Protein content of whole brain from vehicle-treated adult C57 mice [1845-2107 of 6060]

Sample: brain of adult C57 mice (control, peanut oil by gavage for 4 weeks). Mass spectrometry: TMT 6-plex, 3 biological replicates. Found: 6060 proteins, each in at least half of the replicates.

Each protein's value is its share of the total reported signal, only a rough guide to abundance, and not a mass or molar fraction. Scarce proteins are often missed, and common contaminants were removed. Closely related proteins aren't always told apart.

* Asparagine synthetase [glutamine-hydrolyzing] (Asns) | 0.015%
* Protein TANC1 (Tanc1) | 0.015%
* Argininosuccinate lyase (Asl) | 0.015%
* Tropomodulin-1 (Tmod1) | 0.015%
* Choline transporter-like protein 1 (Slc44a1) | 0.015%
* Spermidine synthase (Srm) | 0.015%
* Gamma-aminobutyric acid receptor subunit beta-2 (Gabrb2) | 0.015%
* Proteasome subunit beta type-6 (Psmb6) | 0.015%
* Leucyl-cystinyl aminopeptidase (Lnpep) | 0.015%
* Diacylglycerol kinase gamma (Dgkg) | 0.015%
* Kv channel-interacting protein 4 (Kcnip4) | 0.015%
* Ensconsin (Map7) | 0.015%
* Regulator of G-protein signaling 14 (Rgs14) | 0.015%
* Acetyl-coenzyme A synthetase 2-like, mitochondrial (Acss1) | 0.015%
* Pleckstrin homology domain-containing family A member 6 (Plekha6) | 0.015%
* Tyrosine 3-monooxygenase (Th) | 0.015%
* Geranylgeranyl pyrophosphate synthase (Ggps1) | 0.015%
* Dehydrogenase/reductase SDR family member 1 (Dhrs1) | 0.015%
* Cadherin-10 (Cdh10) | 0.015%
* Protein LSM14 homolog A (Lsm14a) | 0.015%
* Malectin (Mlec) | 0.015%
* Junctophilin-3 (Jph3) | 0.015%
* Tubulin-folding cofactor B (Tbcb) | 0.015%
* Transcription elongation regulator 1 (Tcerg1) | 0.015%
* Vacuolar protein sorting-associated protein 28 homolog (Vps28) | 0.015%
* Brain-enriched guanylate kinase-associated protein (Begain) | 0.015%
* Spastin (Spast) | 0.015%
* Proteasome subunit beta type-7 (Psmb7) | 0.015%
* G-protein coupled receptor-associated protein LMBRD2 (Lmbrd2) | 0.015%
* DNA topoisomerase 1 (Top1) | 0.015%
* Poly(rC)-binding protein 2 (Pcbp2) | 0.015%
* Striatin-4 (Strn4) | 0.015%
* Semaphorin-7A (Sema7a) | 0.015%
* Protein 4.1 (Epb41) | 0.015%
* Membrane-associated guanylate kinase, WW and PDZ domain-containing protein 3 (Magi3) | 0.015%
* Small ribosomal subunit protein uS13 (Rps18) | 0.015%
* Metabotropic glutamate receptor 7 (Grm7) | 0.015%
* Calcineurin B homologous protein 1 (Chp1) | 0.015%
* Monoacylglycerol lipase ABHD6 (Abhd6) | 0.015%
* YTH domain-containing family protein 2 (Ythdf2) | 0.015%
* SH3 domain-binding glutamic acid-rich-like protein 2 (Sh3bgrl2) | 0.015%
* EARP and GARP complex-interacting protein 1 (Eipr1) | 0.015%
* Calponin-3 (Cnn3) | 0.015%
* E3 ubiquitin-protein ligase HECW2 (Hecw2) | 0.015%
* Glutathione S-transferase kappa 1 (Gstk1) | 0.015%
* Tyrosine-protein kinase Fyn (Fyn) | 0.015%
* FAD synthase (Flad1) | 0.015%
* Amine oxidase [flavin-containing] A (Maoa) | 0.015%
* DIS3-like exonuclease 2 (Dis3l2) | 0.015%
* Importin subunit alpha-3 (Kpna4) | 0.015%
* SEC14 domain and spectrin repeat-containing protein 1 (Sestd1) | 0.015%
* A-kinase anchor protein 9 (Akap9) | 0.015%
* E3 ubiquitin-protein ligase BRE1B (Rnf40) | 0.015%
* Trafficking protein particle complex subunit 9 (Trappc9) | 0.015%
* Vacuolar protein sorting-associated protein 33B (Vps33b) | 0.015%
* Small glutamine-rich tetratricopeptide repeat-containing protein alpha (Sgta) | 0.015%
* Ubiquinol-cytochrome c reductase complex assembly factor 2 (Uqcc2) | 0.015%
* Ras-related protein Rab-8B (Rab8b) | 0.015%
* Armadillo repeat-containing protein 8 (Armc8) | 0.014%
* Ras GTPase-activating protein-binding protein 2 (G3bp2) | 0.014%
* NADH dehydrogenase [ubiquinone] 1 subunit C2 (Ndufc2) | 0.014%
* Nuclear receptor coactivator 5 (Ncoa5) | 0.014%
* Tyrosine-protein phosphatase non-receptor type 5 (Ptpn5) | 0.014%
* OCIA domain-containing protein 1 (Ociad1) | 0.014%
* Sodium/potassium/calcium exchanger 2 (Slc24a2) | 0.014%
* Fibrinogen gamma chain (Fgg) | 0.014%
* Prostaglandin E synthase 3 (Ptges3) | 0.014%
* Quinone oxidoreductase (Cryz) | 0.014%
* Peroxisomal acyl-coenzyme A oxidase 1 (Acox1) | 0.014%
* Tropomyosin beta chain (Tpm2) | 0.014%
* Large proline-rich protein BAG6 (Bag6) | 0.014%
* Four and a half LIM domains protein 2 (Fhl2) | 0.014%
* Adhesion G protein-coupled receptor B2 (Adgrb2) | 0.014%
* Kinase suppressor of Ras 1 (Ksr1) | 0.014%
* Pre-mRNA-processing factor 6 (Prpf6) | 0.014%
* HEAT repeat-containing protein 5B (Heatr5b) | 0.014%
* Serine/arginine-rich splicing factor 5 (Srsf5) | 0.014%
* Mitochondrial peptide methionine sulfoxide reductase (Msra) | 0.014%
* Soluble lamin-associated protein of 75 kDa (Fam169a) | 0.014%
* 26S proteasome non-ATPase regulatory subunit 9 (Psmd9) | 0.014%
* AP-3 complex subunit mu-2 (Ap3m2) | 0.014%
* Nuclear pore complex protein Nup155 (Nup155) | 0.014%
* Serine/threonine-protein kinase MARK1 (Mark1) | 0.014%
* Cleavage stimulation factor subunit 2 (Cstf2) | 0.014%
* GMP reductase 1 (Gmpr) | 0.014%
* Monoglyceride lipase (Mgll) | 0.014%
* Stromal membrane-associated protein 1 (Smap1) | 0.014%
* Sorting nexin-12 (Snx12) | 0.014%
* Coatomer subunit gamma-2 (Copg2) | 0.014%
* Katanin p80 WD40 repeat-containing subunit B1 (Katnb1) | 0.014%
* Protein FAM162A (Fam162a) | 0.014%
* Proteasome activator complex subunit 3 (Psme3) | 0.014%
* DNA-directed RNA polymerase II subunit RPB1 (Polr2a) | 0.014%
* 3-mercaptopyruvate sulfurtransferase (Mpst) | 0.014%
* Atlastin-2 (Atl2) | 0.014%
* Disintegrin and metalloproteinase domain-containing protein 11 (Adam11) | 0.014%
* Arf-GAP domain and FG repeat-containing protein 1 (Agfg1) | 0.014%
* Phosphatidate cytidylyltransferase 2 (Cds2) | 0.014%
* Small ribosomal subunit protein eS28 (Rps28) | 0.014%
* Transmembrane emp24 domain-containing protein 9 (Tmed9) | 0.014%
* Thioredoxin-dependent peroxide reductase, mitochondrial (Prdx3) | 0.014%
* Inositol polyphosphate 1-phosphatase (Inpp1) | 0.014%
* Glutamine--tRNA ligase (Qars1) | 0.014%
* Protein rogdi homolog (Rogdi) | 0.014%
* Lysophosphatidylserine lipase ABHD12 (Abhd12) | 0.014%
* U4/U6.U5 tri-snRNP-associated protein 1 (Sart1) | 0.014%
* Galectin-related protein (Lgalsl) | 0.014%
* Synaptic vesicle 2-related protein (Svop) | 0.014%
* Striatin-interacting protein 1 (Strip1) | 0.014%
* ATPase GET3 (Get3) | 0.014%
* Holocytochrome c-type synthase (Hccs) | 0.014%
* RNA-binding protein Nova-1 (Nova1) | 0.014%
* Small ribosomal subunit protein uS15 (Rps13) | 0.014%
* Tax1-binding protein 1 homolog (Tax1bp1) | 0.014%
* Bone morphogenetic protein receptor type-2 (Bmpr2) | 0.014%
* Janus kinase and microtubule-interacting protein 1 (Jakmip1) | 0.014%
* Ubiquitin carboxyl-terminal hydrolase 24 (Usp24) | 0.014%
* UMP-CMP kinase (Cmpk1) | 0.014%
* D-dopachrome decarboxylase (Ddt) | 0.014%
* Sorbitol dehydrogenase (Sord) | 0.014%
* Coronin-7 (Coro7) | 0.014%
* Transmembrane and coiled-coil domains protein 2 (Tmcc2) | 0.014%
* Exocyst complex component 2 (Exoc2) | 0.014%
* Secretogranin-3 (Scg3) | 0.014%
* Actin-binding protein WASF3 (Wasf3) | 0.014%
* Membrane-associated progesterone receptor component 1 (Pgrmc1) | 0.014%
* Large ribosomal subunit protein eL24 (Rpl24) | 0.014%
* Ran-binding protein 3 (Ranbp3) | 0.014%
* Rab11 family-interacting protein 5 (Rab11fip5) | 0.014%
* ATP synthase F(1) complex subunit epsilon, mitochondrial (Atp5f1e) | 0.014%
* Abl interactor 2 (Abi2) | 0.014%
* COP9 signalosome complex subunit 7a (Cops7a) | 0.014%
* ADP-ribosylation factor-binding protein GGA1 (Gga1) | 0.014%
* 1,4-alpha-glucan-branching enzyme (Gbe1) | 0.014%
* Hepatoma-derived growth factor-related protein 2 (Hdgfl2) | 0.014%
* Endoplasmic reticulum resident protein 44 (Erp44) | 0.014%
* Tetratricopeptide repeat protein 1 (Ttc1) | 0.014%
* Islet cell autoantigen 1 (Ica1) | 0.014%
* Serine/threonine-protein kinase TBK1 (Tbk1) | 0.014%
* Membrane protein MLC1 (Mlc1) | 0.014%
* WD40 repeat-containing protein SMU1 (Smu1) | 0.014%
* Elongin-B (Elob) | 0.014%
* Serine/threonine-protein kinase DCLK2 (Dclk2) | 0.014%
* Signal transducing adapter molecule 1 (Stam) | 0.014%
* Dynactin subunit 4 (Dctn4) | 0.014%
* Ethylmalonyl-CoA decarboxylase (Echdc1) | 0.014%
* Small ribosomal subunit protein eS7 (Rps7) | 0.014%
* Aminoacylase-1 (Acy1) | 0.014%
* Secretory carrier-associated membrane protein 5 (Scamp5) | 0.014%
* Protein sidekick-2 (Sdk2) | 0.014%
* Haptoglobin (Hp) | 0.014%
* Receptor-type tyrosine-protein phosphatase alpha (Ptpra) | 0.014%
* RAS guanyl-releasing protein 2 (Rasgrp2) | 0.014%
* Epidermal growth factor receptor kinase substrate 8 (Eps8) | 0.014%
* Syntaxin-16 (Stx16) | 0.014%
* Diacylglycerol lipase-alpha (Dagla) | 0.014%
* DnaJ homolog subfamily C member 11 (Dnajc11) | 0.014%
* Peptidyl-prolyl cis-trans isomerase FKBP5 (Fkbp5) | 0.014%
* Protein phosphatase 1G (Ppm1g) | 0.014%
* Junctional adhesion molecule C (Jam3) | 0.014%
* Nucleolar transcription factor 1 (Ubtf) | 0.014%
* Acyl-coenzyme A thioesterase 1 (Acot1) | 0.014%
* Histone-binding protein RBBP4 (Rbbp4) | 0.014%
* Acetyl-coenzyme A synthetase, cytoplasmic (Acss2) | 0.014%
* FERRY endosomal RAB5 effector complex subunit 3 (Ferry3) | 0.014%
* Protein PRRC2A (Prrc2a) | 0.014%
* Bcl-2-like protein 13 (Bcl2l13) | 0.014%
* Beta-hexosaminidase subunit beta (Hexb) | 0.014%
* Volume-regulated anion channel subunit LRRC8A (Lrrc8a) | 0.014%
* Small ribosomal subunit protein mS39 (Ptcd3) | 0.014%
* Target of Myb1 membrane trafficking protein (Tom1) | 0.014%
* mRNA cap guanine-N(7) methyltransferase (Rnmt) | 0.014%
* NACHT and WD repeat domain-containing protein 2 (Nwd2) | 0.014%
* 26S proteasome non-ATPase regulatory subunit 14 (Psmd14) | 0.014%
* Glypican-1 (Gpc1) | 0.014%
* Arfaptin-1 (Arfip1) | 0.014%
* RNA-binding protein Raly (Raly) | 0.014%
* Ubiquinone biosynthesis protein COQ9, mitochondrial (Coq9) | 0.014%
* 3-hydroxyisobutyrate dehydrogenase, mitochondrial (Hibadh) | 0.014%
* Phospholipid phosphatase 3 (Plpp3) | 0.014%
* Calcium-activated potassium channel subunit alpha-1 (Kcnma1) | 0.014%
* Charged multivesicular body protein 2a (Chmp2a) | 0.014%
* Eukaryotic translation initiation factor 3 subunit I (Eif3i) | 0.014%
* Septin-6 (Septin6) | 0.014%
* Serine/threonine-protein kinase 24 (Stk24) | 0.014%
* FK506-binding protein 15 (Fkbp15) | 0.014%
* Engulfment and cell motility protein 1 (Elmo1) | 0.014%
* Charged multivesicular body protein 7 (Chmp7) | 0.014%
* Glycerophosphocholine cholinephosphodiesterase ENPP6 (Enpp6) | 0.014%
* RNA-binding protein FXR2 (Fxr2) | 0.014%
* Prothymosin alpha (Ptma) | 0.014%
* Unconventional myosin-Ic (Myo1c) | 0.014%
* Phosphoribosyl pyrophosphate synthase-associated protein 2 (Prpsap2) | 0.013%
* Nucleosome assembly protein 1-like 1 (Nap1l1) | 0.013%
* Exocyst complex component 3 (Exoc3) | 0.013%
* Acyl-protein thioesterase 2 (Lypla2) | 0.013%
* E3 UFM1-protein ligase 1 (Ufl1) | 0.013%
* Immunity-related GTPase family Q protein (Irgq) | 0.013%
* Ran-binding protein 9 (Ranbp9) | 0.013%
* Protein numb homolog (Numb) | 0.013%
* Prenylcysteine oxidase 1 (Pcyox1) | 0.013%
* Membrane-associated progesterone receptor component 2 (Pgrmc2) | 0.013%
* Endophilin-B1 (Sh3glb1) | 0.013%
* Methylthioribose-1-phosphate isomerase (Mri1) | 0.013%
* Regulator of G-protein signaling 9 (Rgs9) | 0.013%
* N-acetylneuraminate-9-phosphate synthase (Nans) | 0.013%
* Rho guanine nucleotide exchange factor 9 (Arhgef9) | 0.013%
* COP9 signalosome complex subunit 6 (Cops6) | 0.013%
* Vacuolar protein-sorting-associated protein 36 (Vps36) | 0.013%
* Actin-related protein 2/3 complex subunit 5-like protein (Arpc5l) | 0.013%
* Enolase-phosphatase E1 (Enoph1) | 0.013%
* Tectonin beta-propeller repeat-containing protein 1 (Tecpr1) | 0.013%
* Small ribosomal subunit protein uS8 (Rps15a) | 0.013%
* Protein disulfide-isomerase TMX3 (Tmx3) | 0.013%
* Programmed cell death protein 5 (Pdcd5) | 0.013%
* Lipoamide acyltransferase component of branched-chain alpha-keto acid dehydrogenase complex, mitochondrial (Dbt) | 0.013%
* V-type proton ATPase subunit S1 (Atp6ap1) | 0.013%
* Chromodomain-helicase-DNA-binding protein 4 (Chd4) | 0.013%
* ATP-binding cassette sub-family A member 2 (Abca2) | 0.013%
* Protein ERGIC-53 (Lman1) | 0.013%
* Nuclear receptor coactivator 7 (Ncoa7) | 0.013%
* Heterogeneous nuclear ribonucleoprotein F (Hnrnpf) | 0.013%
* GDP-mannose 4,6 dehydratase (Gmds) | 0.013%
* Lambda-crystallin homolog (Cryl1) | 0.013%
* Cation-independent mannose-6-phosphate receptor (Igf2r) | 0.013%
* Importin-7 (Ipo7) | 0.013%
* Protein arginine N-methyltransferase 5 (Prmt5) | 0.013%
* Ubiquitin-like modifier-activating enzyme ATG7 (Atg7) | 0.013%
* mRNA export factor (Rae1) | 0.013%
* Multifunctional protein CAD (Cad) | 0.013%
* NADH dehydrogenase [ubiquinone] 1 alpha subcomplex assembly factor 2 (Ndufaf2) | 0.013%
* Ubiquitin-conjugating enzyme E2 K (Ube2k) | 0.013%
* Basal cell adhesion molecule (Bcam) | 0.013%
* Developmentally-regulated GTP-binding protein 2 (Drg2) | 0.013%
* GDP-D-glucose phosphorylase 1 (Gdpgp1) | 0.013%
* BAI1-associated protein 3 (Baiap3) | 0.013%
* IQ motif and SEC7 domain-containing protein 3 (Iqsec3) | 0.013%
* Eukaryotic translation initiation factor 4E (Eif4e) | 0.013%
* Stromal interaction molecule 1 (Stim1) | 0.013%
* Ras-related protein Rab-24 (Rab24) | 0.013%
* Thioredoxin reductase 2, mitochondrial (Txnrd2) | 0.013%
* 6-phosphogluconolactonase (Pgls) | 0.013%
* Protein VAC14 homolog (Vac14) | 0.013%
* Hyccin 2 (Hycc2) | 0.013%
* Kinesin-like protein KIF1B (Kif1b) | 0.013%
* DnaJ homolog subfamily B member 4 (Dnajb4) | 0.013%
* Actin-histidine N-methyltransferase (Setd3) | 0.013%
* Perilipin-4 (Plin4) | 0.013%
* Ly-6/neurotoxin-like protein 1 (Lynx1) | 0.013%
* Retinol dehydrogenase 14 (Rdh14) | 0.013%
* Immunoglobulin-like domain-containing receptor 2 (Ildr2) | 0.013%
* Gamma-aminobutyric acid receptor subunit gamma-2 (Gabrg2) | 0.013%
* Nuclease EXOG, mitochondrial (Exog) | 0.013%
* Dystrophia myotonica WD repeat-containing protein (Dmwd) | 0.013%
* Cytochrome c oxidase subunit NDUFA4 (Ndufa4) | 0.013%
* Programmed cell death protein 10 (Pdcd10) | 0.013%
* Capping protein, Arp2/3 and myosin-I linker protein 2 (Carmil2) | 0.013%
* Dipeptidyl peptidase 8 (Dpp8) | 0.013%
* Importin subunit alpha-7 (Kpna6) | 0.013%
* E3 ubiquitin-protein ligase LRSAM1 (Lrsam1) | 0.013%
* Protein SEC13 homolog (Sec13) | 0.013%
* Cytosolic purine 5'-nucleotidase (Nt5c2) | 0.013%
* NudC domain-containing protein 1 (Nudcd1) | 0.013%